Polar metabolites and lysophospholipids in portal vein plasma of high-fat-fed 129S6 mice

Portal venous blood was collected from male 129S6 mice fed a 60%-fat diet for 12 weeks, after a 2-hour fast and under anaesthesia. Portal blood drains the intestine and carries absorbed nutrients and gut-microbial products to the liver. Its plasma was profiled by hydrophilic-interaction LC-MS in positive ion mode.

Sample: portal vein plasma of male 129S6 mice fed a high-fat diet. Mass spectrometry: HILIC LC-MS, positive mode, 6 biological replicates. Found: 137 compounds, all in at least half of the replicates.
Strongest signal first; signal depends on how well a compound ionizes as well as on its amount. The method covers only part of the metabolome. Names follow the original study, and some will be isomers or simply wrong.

1. Leucine
2. Tryptophan
3. Valine
4. Isoleucine
5. Phenylalanine
6. Histidine
7. LPC 16:0
8. LPC 18:0
9. Dimethylarginine
10. Tyrosine
11. LPC 18:2
12. Phosphocholine
13. CAR 2:0
14. Betaine
15. Carnitine
16. SDMA
17. LPC 18:1
18. DMGV
19. LPC 18:3
20. Choline
21. Taurine
22. Creatine
23. LPC 20:3
24. PC 34:3
25. PE 38:6
26. Lysine
27. PE 38:4
28. Proline
29. PE P-38:6 or PE O-38:7
30. Glutamine
31. PE P-40:6 or PE O-40:7
32. PE 36:2
33. PE P-38:4 or PE O-38:5
34. Arginine
35. Nicotinamide
36. PC O-36:5 or PC P-36:4
37. PC P-38:5 or PC O-38:6
38. Creatinine
39. PE P-38:5 or PE O-38:6
40. PE 40:6
41. PE P-36:4 or PE O-36:5
42. LPE 20:0
43. PE 36:4
44. LPE 18:0
45. LPC 16:1
46. PC P-38:6 or PC O-38:7
47. Aminoisobutyric acid
48. Glycerophosphocholine
49. PE 34:2
50. LPE 16:0
51. LPE 18:2
52. Methionine
53. GABA
54. 3-Dehydroxycarnitine
55. Pantothenic acid
56. PC P-34:2 or PC O-34:3
57. Alanine
58. PC 32:2
59. N6,N6,N6-Trimethyllysine
60. Ureidopropionic acid
61. LPC 24:0
62. CAR 16:0
63. LPC 20:1
64. Citrulline
65. CAR 4:0
66. PE P-36:2 or PE O-36:3
67. Dimethylglycine
68. PE P-34:2 or PE O-34:3
69. LPC O-18:1
70. LPE 18:1
71. PE P-34:1 or PE O-34:2
72. CAR 4:0;O
73. PC 30:0
74. Ornithine
75. CAR 3:0
76. Threonine
77. Pipecolic acid
78. CAR 18:1
79. CAR 5:0
80. Thiamine
81. N1-Acetylspermidine
82. Cytosine
83. Asparagine
84. 1-Methylnicotinamide
85. Deoxycytidine
86. N-Monomethylarginine
87. Cer 18:1;O2/16:0
88. CAR 14:0
89. CAR 18:2
90. Glutamic acid
91. CAR 18:0
92. Acisoga
93. N-Acetylgalactosamine
94. CAR DC3:0(2Me)
95. 1-Methylhistamine
96. Hydroxyproline
97. 1-Methylguanosine
98. Serine
99. 7-Methylguanine
100. Anserine
101. LPC O-16:1
102. Histamine
103. Glycine
104. Linoleoyl ethanolamide
105. N6,N6-Dimethyllysine
106. 5-Methylcytidine
107. N6-Acetyllysine
108. Methylimidazoleacetic acid
109. N6-Methyllysine
110. Kynurenic acid
111. PE 34:0
112. Trimethylamine N-oxide
113. N-Acetylleucine
114. CAR 18:1;O
115. N-Lauroylglycine
116. Imidazolepropionic acid
117. Adenosine
118. Myristoleic acid
119. Trigonelline
120. Methionine sulfoxide
121. Imidazoleacetic acid
122. CAR 16:0;O
123. Cyclohexylamine
124. Prolylglycine
125. N-Acetylarginine
126. Proline betaine
127. 4-Acetamidobutanoic acid
128. CAR DC3:0
129. N-Methylproline
130. Putrescine
131. Sphinganine
132. Ala-Ala
133. N-Acetylputrescine
134. Anthranilic acid
135. Ectoine
136. Hypotaurine
137. Acetylcholine

Essential amino acids dominate the signal, led by leucine and tryptophan, followed by lysophosphatidylcholines, dimethylarginine, phosphocholine and acetylcarnitine.